Zea mays LOC100191802 – Dolichyl-diphosphooligosaccharide--protein glycosyltransferase 48 kDa subunit

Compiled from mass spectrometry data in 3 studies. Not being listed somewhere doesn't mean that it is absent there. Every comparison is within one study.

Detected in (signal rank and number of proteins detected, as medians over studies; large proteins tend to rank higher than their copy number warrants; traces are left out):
  leaf; rank 1000 of 1500 (1 study)
  root; rank 1300 of 2100 (1 study)

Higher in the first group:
  leaves of popcorn maize seedlings of the osmotic-sensitive inbred line 1877-3; PEG osmotic stress vs control in sensitive line: 1.9x (n=3)

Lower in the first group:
  roots of maize seedlings (var. Dekalb 7815) grown in CaCl2 solution; Herbaspirillum seropedicae HRC54 inoculation vs uninoculated: 1.6x (n=3)